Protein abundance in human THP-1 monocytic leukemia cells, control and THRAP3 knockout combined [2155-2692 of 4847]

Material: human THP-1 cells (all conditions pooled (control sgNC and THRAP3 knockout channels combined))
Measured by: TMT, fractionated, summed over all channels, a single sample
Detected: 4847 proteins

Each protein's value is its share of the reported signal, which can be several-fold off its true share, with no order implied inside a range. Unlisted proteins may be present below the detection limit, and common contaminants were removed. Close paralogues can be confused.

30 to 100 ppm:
A0A140VJZ1 (Ubiquitin carboxyl-terminal hydrolase); A0A140VK06 (Testis tissue sperm-binding protein Li 39a); A0A140VK27 (Leukotriene A(4) hydrolase); A0A1U9X7A8 (Bromodomain-containing protein 2); A0A384NPL4 (Epididymis secretory sperm binding protein); A0A3S8NFS6 (Antithrombin-III); A0A669KAX9 (Ribosomal protein L2 C-terminal domain-containing protein); A8K097 (PCI domain-containing protein 2); A8K2S7 (Ubiquitin-associated domain-containing protein 2); A8K454 (cDNA FLJ78187, highly similar to Homo sapiens calmegin, mRNA); A8K4G3 (Tyrosine-protein kinase); A8K4K9 (ER membrane protein complex subunit 2); A8K5U9 (cDNA FLJ75056, highly similar to Homo sapiens phosphatidylinositol binding clathrin assembly protein (PICALM), mRNA); A8K6K7 (Glycogen [starch] synthase); A8K6Q9 (cDNA FLJ75882, highly similar to Homo sapiens spastic paraplegia 20, spartin (Troyer syndrome) (SPG20), mRNA); A8K8K1 (RNA 3'-terminal-phosphate cyclase (ATP)); AAMDC [E9PR47]; ACBD3 [A0A024R3P9]; ACBD5 [A0A7I2V2Y9].
ACOT7 [O00154]; ACOT8 [O14734]; ACOX3 [O15254]; ACTR8 [Q9H981]; ADGRL2 [A0A6I8PIV6]; ADGRL3 [E9PBG4]; AGPAT2 [Q8WUW2]; AKT1 [P31749]; ALDH3A2 [P51648]; ALDH5A1 [X5D299]; ALG1 [Q9BT22]; ALG8 [A0A7P0Z449]; ANKFY1 [Q9P2R3]; AP2A2 [A0A0G2JS82]; APPL1 [Q9UKG1]; ARHGAP9 [Q9BRR9]; ARRDC1 [Q5T370]; ASAH1 [D3DSQ1]; ATAD5 [Q96QE3].
ATP5MK [Q96IX5]; ATP6V1E1 [Q53Y06]; ATR [Q13535]; ATXN2L [Q8WWM7]; AZU1 [P20160]; B2R4V2 (cDNA, FLJ92227, highly similar to Homo sapiens ribosomal protein L36a-like (RPL36AL), mRNA); B2R932 (cDNA, FLJ94187, highly similar to Homo sapiens CD99 antigen (CD99), mRNA); B2RB57 (Ubiquitin-like modifier-activating enzyme ATG7); B2RDX0 (cDNA, FLJ96805, highly similar to Homo sapiens SHC SH2-domain binding protein 1 (SHCBP1), mRNA); B3KQ33 (cDNA FLJ32715 fis, clone TESTI2000784, highly similar to Importin-4); B3KU11 (Oxysterol-binding protein); B3KY04 (cDNA FLJ46506 fis, clone THYMU3030752, highly similar to BTB/POZ domain-containing protein KCTD12); B4DGI3 (TNF receptor-associated factor); B4DHJ4 (cDNA FLJ57931, highly similar to MORC family CW-type zinc finger 3); B4DIH9 (cDNA FLJ53045, highly similar to Synaptobrevin-like protein 1); B4DKM6 (Paraoxonase); B4DKP8 (cDNA FLJ52317, highly similar to tRNA-dihydrouridine synthase 2-like); B4DM97 (cDNA FLJ55002, highly similar to Alpha-centractin); B4DNL8 (Galactosylgalactosylxylosylprotein 3-beta-glucuronosyltransferase).
B4DNR3 (cDNA FLJ52710, highly similar to Abhydrolase domain-containing protein 14B); B4DQI7 (cDNA FLJ58042, highly similar to Protein NipSnap1); B4DQZ7 (cDNA FLJ50838, highly similar to Apoptotic chromatin condensation inducer in thenucleus); B4DSC2 (Elongation of very long chain fatty acids protein); B4DUF8 (cDNA FLJ52165, highly similar to Ubiquitin-conjugating enzyme E2 J1); B4DVN1 (cDNA FLJ52214, highly similar to DnaJ homolog subfamily B member 6); B4DWG1 (cDNA FLJ55643, highly similar to SEC23-interacting protein); B7Z6W8 (P2X purinoceptor); B7Z8H0 (Origin recognition complex subunit 1); BCAT2 [B3KSI3]; BCCIP [Q9P287]; BCOR [H7C231]; BLVRB [P30043]; BRD1 [A0A024R4V5]; BRD7 [Q9NPI1]; BRI3BP [Q8WY22]; BST2 [Q10589]; BTF3L4 [Q96K17]; CAAP1 [Q9H8G2].
CANT1 [A0A024R8U8]; CAPZA2 [P47755]; CARS2 [Q9HA77]; CASP1 [P29466]; CBL [P22681]; CCDC93 [F8W9X7]; CEBPA [P49715]; CELF1 [Q92879]; CENPV [Q7Z7K6]; CEP170 [B2RTS4]; CHD8 [Q9HCK8]; CHSY1 [Q86X52]; CKB [A0A0S2Z471]; CLIP1 [P30622]; CLPP [Q16740]; CMPK1 [P30085]; COA7 [Q96BR5]; COG1 [Q4G0L8]; COG5 [U3KQU7].
COMMD3-BMI1 [R4GMX3]; COPS2 [P61201]; COPS3 [Q9UNS2]; COQ5 [Q5HYK3]; CPPED1 [Q9BRF8]; CRELD2 [Q6UXH1]; CRKL [P46109]; CSNK1A1 [U3KPX3]; CSRP1 [E9PP21]; CUL3 [Q13618]; CYP20A1 [Q6UW02]; DAGLB [Q8NCG7]; DBR1 [Q9UK59]; DCK [P27707]; DCTN1 [A0A804CDA6]; DCTPP1 [Q9H773]; DCUN1D5 [A0A024R3A2]; DDRGK1 [Q96HY6]; DDX31 [Q9H8H2].
DENND4A [A0A7I2RAZ6]; DERL1 [A0A024R9G3]; DHFR [A0A024RAQ3]; DHRS4 [Q9BTZ2]; DHX33 [Q9H6R0]; DKFZp547A0616 [Q5JQ44]; DKFZp667O1614 [Q5JPC1]; DKFZp686P18130 [Q7KZA3]; DNAPTP6 [A0A024R3V0]; DNPEP [A0A024R481]; DOCK11 [Q5JSL3]; DOT1L [A0A8I5QL06]; DPY19L1 [A0A1B0GW05]; E5KN59 (Peptidyl-prolyl cis-trans isomerase D); E5KSX8 (Mitochondrial transcription factor A); EARS2 [Q5JPH6]; EBF3 [Q9H4W6]; ECPAS [Q5VYK3]; EFHD2 [A0A024QZ77].
EGLN1 [R4S1C5]; EHD1 [A0A024R571]; EIF2B5 [Q13144]; EIF3K [Q9UBQ5]; EIF4A2 [E7EQG2]; EMC10 [M0R2A0]; EMG1 [Q92979]; ENG [P17813]; EOGT [Q5NDL2]; EPS15 [P42566]; ESCO1 [A0A024RC19]; ESD [U3KQT1]; ESF1 [Q9H501]; EVI2B [P34910]; EXOC1 [A0A024RDA1]; EXOSC7 [A0A024R2T3]; EXOSC8 [Q96B26]; FAM98B [Q52LJ0]; FAR1 [Q8WVX9].
FKBP1A [P62942]; FLI1 [A0A8V8TM04]; FLJ22222 [A0A024R8X4]; FLJ22555 [A0A024R3U8]; FNBP4 [D3DQS4]; FSAF1 [Q8NDD1]; FXN [A0A0S2Z3G4]; GAPVD1 [Q14C86]; GBE1 [Q04446]; GEMIN5 [B7ZLC9]; GFM2 [Q969S9]; GLE1 [A0A804HJB3]; GLRX3 [O76003]; GNA13 [A0A024R8M0]; GNAQ [A0A024R240]; GOLM1 [Q8NBJ4]; GSTK1 [Q2NLC8]; GSTM3 [A4UJ43]; GTF2F1 [P35269].
GTF2F2 [A0A024RDU9]; HCCS [P53701]; hCG_2039447 [A0A024R4Z4]; hCG_23833 [D6W4Z6]; HDAC3 [O15379]; HEBP2 [Q05DB4]; HEL-S-64p [V9HWJ1]; HEL-S-66p [V9HWB5]; HEL117 [V9HWD3]; HEL20 [V9HWF9]; HERC1 [A0A024R5W0]; HMGCS1 [A0A024R059]; HNRNPLL [Q8WVV9]; HOXA10 [P31260]; HPCAL1 [Q6FGY1]; HSPA13 [P48723]; IDE [P14735]; IKBIP [Q70UQ0]; IL4I1 [Q96RQ9].
ILKAP [Q9H0C8]; IMP4 [H0Y714]; INPPL1 [O15357]; INTS6 [Q9UL03]; IQGAP3 [A2RRC9]; ITGAM [P11215]; ITPR3 [Q14573]; JADE1 [Q6IE81]; JPT1 [Q9UK76]; KAT7 [O95251]; KIF20A [O95235]; KIF23 [A0A7I2V5Y5]; KMT2B [A0A669KBI7]; KNL1 [Q8NG31]; KNOP1 [Q1ED39]; KRT8 [P05787]; LACTB [P83111]; LAMTOR1 [Q6IAA8]; LARP4B [A0A8I5KVU2].
LEO1 [Q8WVC0]; LPCAT1 [Q8NF37]; LRIF1 [Q5T3J3]; LRRC40 [Q9H9A6]; LRRC41 [Q15345]; LSM12 [Q3MHD2]; LSM2 [Q9Y333]; LYPLA1 [E5RGR0]; MAN1B1 [A0A804HL61]; MAP2K1 [A0A8I5KYB4]; MAP2K2 [P36507]; MAP4K4 [E7ENQ1]; MBLAC2 [Q68D91]; MBOAT7 [Q96N66]; MCM3AP [O60318]; MCTS1 [Q9ULC4]; MEAF6 [Q9HAF1]; MED12 [A0A8I5KUR0]; METAP2 [A0A140VJE3].
METTL3 [Q86U44]; MFSD1 [A0A494C105]; MMTAG2 [Q9BU76]; MOSPD2 [Q8NHP6]; MPDU1 [J3KT75]; MPG [P29372]; MPHOSPH1 [D3DR32]; MPHOSPH10 [O00566]; MPP2 [D3DX49]; MRPL14 [A0A024RD78]; MRPL22 [Q9NWU5]; MRPL44 [Q9H9J2]; MRPL46 [Q9H2W6]; MRPL58 [J3KS15]; MRPS12 [A0A024R0H2]; MRPS23 [J3QLR8]; MRPS7 [A0A024R8L0]; MTCH1 [A4FVA6]; MTPN [P58546].
MYCBP2 [A0A804HKQ1]; NAA10 [P41227]; NAE1 [Q13564]; NCAPG2 [Q86XI2]; NCAPH [E9PHA2]; NCOR1 [O75376]; ND5 [U3LRZ3]; NFRKB [A0A024R3K9]; NFU1 [Q9UMS0]; NIBAN1 [Q9BZQ8]; NKTR [P30414]; NLRX1 [Q86UT6]; NME3 [Q13232]; NOC3L [Q8WTT2]; NOL10 [Q9BSC4]; NOL9 [Q5SY16]; NPC2 [G3V3E8]; NSMCE4A [Q9NXX6]; NUDCD1 [Q96RS6].
NUP37 [F8VTY2]; ORC5L [Q9UDM8]; OSBPL5 [Q9H0X9]; P4HTM [Q9NXG6]; PAK1IP1 [Q9NWT1]; PAPOLA [A0A024R6M3]; PAXBP1 [Q9Y5B6]; PCCA [P05165]; PCCB [C9JQS9]; PCMT1 [P22061]; PCYT2 [I3L1R7]; PECI [A0A024QZU5]; PHAX [Q9H814]; PHC3 [Q8NDX5]; PHF10 [Q8WUB8]; PHPT1 [Q9NRX4]; PIK3AP1 [Q6ZUJ8]; PLA2G4A [P47712]; PLBD2 [Q8NHP8].
PLGRKT [Q9HBL7]; PNPLA6 [A0A384DVU0]; POLE3 [Q9NRF9]; POU2F1 [A0A8A2IE78]; PPIL4 [Q8WUA2]; PPM1B [Q4J6C0]; PPP1CB [A0A8V8TRH9]; PPP1R7 [A0A140VK83]; PPP6C [O00743]; PPWD1 [Q96BP3]; PRXL2A [Q9BRX8]; PSEN1 [A0A8V8TQ36]; PSME3 [K9J957]; PUM1 [Q5T1Z8]; PXK [W5RWE6]; Q2VIN3 (RBM1); Q53F85 (Death domain-associated protein 6); Q53FP3 (cysteine desulfurase); Q59EH3 (Low molecular weight phosphotyrosine protein phosphatase).
Q8WYJ5 (Protein kinase C inhibitor-2); Q96T67 (TOB3); Q9Y3E8 (CGI-150 protein); QKI [Q96PU8]; QRSL1 [Q9H0R6]; QSOX1 [O00391]; QSOX2 [Q6ZRP7]; RAB32 [Q13637]; RAB3D [A0A024R7G2]; RAB3GAP1 [B9A6J2]; RAB44 [Q7Z6P3]; RAB5A [A0A024R2K1]; RABGGTA [Q6FHF7]; RABL6 [Q3YEC7]; RAD23A [P54725]; RASAL3 [Q86YV0]; RBM19 [Q9Y4C8]; RCL1 [Q9Y2P8]; RCSD1 [Q6JBY9].
RFX1 [P22670]; RIOX1 [Q9H6W3]; ROCK2 [A0A8V8TL82]; RPL22L1 [C9JYQ9]; RPL32 [D3YTB1]; RPRD1B [Q9NQG5]; RPS6KA3 [B1AXG1]; RRAGC [Q9HB90]; RREB1 [A0A024QZU8]; RSBN1L [Q6PCB5]; SAMD9 [Q5K651]; SAP30BP [A0A024R8R0]; SAR1A [Q9NR31]; SARS2 [M0QWZ7]; SBDS [A0A8V8TLC6]; SBNO1 [A3KN83]; SCML2 [Q9UQR0]; SDC2 [E7ESK6]; SEC11A [H0YNG3].
SENP3 [Q9H4L4]; SEPT9 [A0A024R8V0]; SETD2 [A0A8I5KV15]; SETX [Q7Z333]; SIN3B [O75182]; SIRPA [P78324]; SIRT7 [Q9NRC8]; SLC12A9 [Q9BXP2]; SLC27A2 [O14975]; SLC30A7 [Q8NEW0]; SLC38A1 [A0A024R124]; SLC4A2 [Q9UEY5]; SLMAP [H7C3M8]; SMPD4 [A0A7P0T9J6]; SNU13 [A0A3B3IUA2]; SP110 [A0A8V8TLE9]; SPAG9 [O60271]; SPG21 [Q9NZD8]; SPPL2A [Q8TCT8].
SPTLC2 [A0A024R6H1]; SRBD1 [Q8N5C6]; SRI [P30626]; SRPK1 [H3BLV9]; SSH3 [A0A024R5J4]; STARD3NL [O95772]; STAT2 [R9QDY7]; STAU1 [O95793]; STK26 [Q8NBY1]; SURF6 [O75683]; TAF6 [P49848]; TBC1D15 [Q8TC07]; TIAL1 [Q01085]; TIMM23 [O14925]; TIMP3 [P35625]; TM7SF3 [H0YFW7]; TMEM11 [P17152]; TMEM192 [Q8IY95]; TMEM70 [Q9BUB7].
TMUB1 [Q9BVT8]; TOE1 [Q96GM8]; TOMM22 [Q9NS69]; TOMM34 [Q15785]; TOR1A [B4DGM9]; TOR1AIP2 [Q8NFQ8]; TOR1B [O14657]; TOX4 [O94842]; TPM4 [A0A2R8Y5V9]; TRAPPC4 [E9PQE8]; TRIM21 [P19474]; TRIM22 [A0A348GSH8]; TRIP13 [Q15645]; TRMT1L [Q7Z2T5]; TRMT2A [Q8IZ69]; TSG101 [F5H442]; TSPAN14 [Q8NG11]; TTC1 [A0A804HKC5]; TTYH3 [Q9C0H2].
TUBG1 [P23258]; TUBGCP2 [Q9BSJ2]; TYK2 [A0A8V8TN50]; TYMP [E5KRG5]; UBE2K [P61086]; UBE2M [P61081]; UBR7 [Q8N806]; UFD1 [Q92890]; UNC45A [A0A1W2PNX8]; UPF2 [Q9HAU5]; USP15 [Q9Y4E8]; USP24 [A0A0U1RQI9]; USP9X [A0A994J4R6]; UTP11 [Q9Y3A2]; UTP3 [Q9NQZ2]; UTP6 [Q9NYH9]; VBP1 [P61758]; VPS26A [O75436]; WDR48 [A0A024R2L1].
XYLB [A0A3B3IRM4]; YTHDF1 [Q9BYJ9]; ZNF217 [O75362]; ZNF22 [A0A024R7T4]; ZNF646 [O15015]; ZNF93 [P35789]; ZRANB2 [O95218]; ZW10 [O43264]; ZZEF1 [O43149].

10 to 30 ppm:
A0A1U9X8J5 (Zinc transporter SLC39A7); A5Y5A3 (PC1/MRPS28 fusion protein); A8K3Q3 (UDP-glucuronic acid decarboxylase 1); A8K6S3 (cDNA FLJ77570, highly similar to Homo sapiens pleckstrin homology domain containing, family C (with FERM domain) member 1 (PLEKHC1), mRNA); A8K946 (mRNA cap guanine-N7 methyltransferase); AGO2 [Q9UKV8]; AGT [A0A7P0Z441]; AKR1A1 [P14550]; ANAPC1 [Q9H1A4]; ATXN2 [A0A5F9ZHW5]; B0S7P4 (28S ribosomal protein S18b, mitochondrial); B4DJA2 (cDNA FLJ61292); B4DKM0 (cDNA FLJ51883, highly similar to Mitochondrial 39S ribosomal protein L3); B4DL80 (cDNA FLJ57525, highly similar to Cell division cycle protein 27 homolog); BRD8 [H7C127]; CBS [P35520].
CBX4 [A0A0S2Z5B2]; CDC123 [O75794]; CFAP20 [Q9Y6A4]; CNOT10 [Q9H9A5]; COX3 [A0A8A0WPA6]; COX6C [A0A024R9B7]; CSTB [Q76LA1]; DBI [B8ZWD1]; DCPS [A0A384MTI8]; DGKZ [Q13574]; DKFZp686E1899 [Q5HYL6]; DNAJC10 [A0A7P0TAQ9]; EAPP [G3V2W9]; FTH1 [G3V1D1]; GAK [O14976]; GALC [A0A024R6E8].
GAR1 [Q9NY12]; GON4L [Q3T8J9]; GOPC [Q9HD26]; HAUS6 [Q5VY60]; HEATR3 [Q7Z4Q2]; HEL-S-90n [V9HWJ5]; HIBADH [P31937]; HLA-DRB1 [P01911]; IFI35 [P80217]; INF2 [A0A6Q8PGN3]; INTS10 [Q9NVR2]; INTS14 [B4DJL6]; INTS8 [Q75QN2]; IRF3 [M0R205]; IRF5 [Q13568]; KAT8 [Q9H7Z6].
LIG1 [A0A8V8TQC4]; LMAN2L [Q9H0V9]; LPCAT3 [Q6P1A2]; LRCH4 [O75427]; LRRFIP2 [A0A024R2K4]; MED14 [O60244]; MED23 [Q9ULK4]; MRPL16 [Q9NX20]; MRPL40 [Q9NQ50]; MRPS2 [A0A024R8D4]; MST024 [Q8WYI2]; MTIF2 [P46199]; NANS [Q9NR45]; NCOR2 [C9JE98]; NDC80 [O14777]; NDUFA13 [Q9P0J0].
NDUFAB1 [I3L505]; NDUFB8 [O95169]; NSUN4 [Q96CB9]; NT5DC1 [Q5TFE4]; OSGEP [Q9NPF4]; PARP10 [A2RUM0]; PEPD [A0A8V8TN48]; PGM1 [A0A3B3ITK7]; PLCB2 [Q00722]; POFUT1 [Q9H488]; POLR1G [O15446]; POLR2C [P19387]; PPIL2 [A0A7P0T8E8]; PPP1CA [P62136]; PQBP1 [A0A0S2Z556]; RAB8A [P61006].
RABL3 [Q5HYI8]; RALA [P11233]; RDH11 [A0A0S2Z583]; RER1 [A0A9K3Y7P6]; RNF2 [Q99496]; RPAP3 [Q9H6T3]; RPL36 [Q9Y3U8]; RRP15 [Q9Y3B9]; RRP8 [O43159]; SCAMP1 [A0A087WXB0]; SDAD1 [E7EW05]; SF3B6 [Q9Y3B4]; SGPL1 [O95470]; SGTA [A0A7I2V2U2]; SRGAP2 [O75044]; SUV39H1 [O43463].
SYNJ2BP [P57105]; TCF20 [W5ZR30]; TES [Q9UGI8]; TFPT [A0A024R4Q5]; THBS1 [P07996]; THOP1 [Q96CV8]; TMEM245 [Q9H330]; TRPS1 [Q9UHF7]; UBLCP1 [Q8WVY7]; UBXN1 [Q04323]; UNC93B1 [Q9H1C4]; VRK2 [Q05CR6]; WDR76 [Q9H967]; YIPF4 [Q9BSR8]; ZDHHC13 [Q8IUH4].